**HSPA14 (Heat shock protein family A (Hsp70) member 14) in Chlorocebus sabaeus**

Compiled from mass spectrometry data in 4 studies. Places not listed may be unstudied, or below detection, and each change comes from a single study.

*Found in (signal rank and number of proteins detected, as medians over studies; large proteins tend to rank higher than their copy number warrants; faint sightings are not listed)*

- Vero E6 cells | rank 1300 of 5100 (2 studies, 760 to 1800)
- COS-7 cells | rank 1700 of 7900 (1 study)
- Vero E6 cells (Chlorocebus sabaeus with Severe acute respiratory syndrome coronavirus 2) | rank 1900 of 4400 (3 studies, 670 to 2700)